Chemotaxis protein CheW (cheW) in Escherichia coli [P0A964]

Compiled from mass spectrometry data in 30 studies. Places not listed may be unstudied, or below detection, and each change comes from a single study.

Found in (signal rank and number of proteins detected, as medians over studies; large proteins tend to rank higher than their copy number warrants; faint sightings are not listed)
cultured cells  rank 580 of 1800 (25 studies, middle half 390 to 820)
biofilm  rank 700 of 2100 (2 studies, 350 to 1000)

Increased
hfq deletion vs wild type, in Escherichia coli K-12 MG1655 cells grown in Gutnick minimal medium and nitrogen-starved for 24 h: 13× (n=3)
nitroxoline-resistant mutant M7 vs wild type, in Escherichia coli ATCC 25922 grown to early stationary phase in Mueller-Hinton broth: 3.2× (n=4)
recA deletion vs wild type, both treated with ciprofloxacin, in Escherichia coli ATCC 25922 cultures in LB medium: 1.9× (n=6)
argR deletion vs wild type, both in glucose plus casamino acids, in Escherichia coli BW25113 cells grown in M9 minimal medium: quantified only in argR CAA (n=3)

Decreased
periplasmic hGH production (PhoA signal peptide) vs empty vector, in Escherichia coli W3110 Δrha cells carrying a rhamnose-inducible expression vector, grown in LB: 2.5× (n=3)
carbon starvation (4 h in M9 salts without carbon) vs exponential growth in LB, in Escherichia coli K-12 cultures grown in LB: 1.9× (n=2)
nitroxoline-resistant mutant M10 vs wild type, in Escherichia coli ATCC 25922 grown to early stationary phase in Mueller-Hinton broth: quantified only in wild type (n=4)
tolC ybjP double deletion vs wild type, exponential phase, in Escherichia coli BW25113 cells grown in Mueller Hinton broth, exponential phase: 250× (n=3)
tolC ybjP double deletion vs wild type, stationary phase, in Escherichia coli BW25113 cells grown in Mueller Hinton broth, stationary phase: quantified only in WT stationary (n=3)
Resc4 expression vs natural metC expression, in soluble fraction of E. coli delta metC cells grown in minimal medium to stationary phase: quantified only in metC soluble (n=3)
tsp deletion vs wild type, in Escherichia coli K-12 MG1655 cells in late stationary phase LB culture: 7.6× (n=3)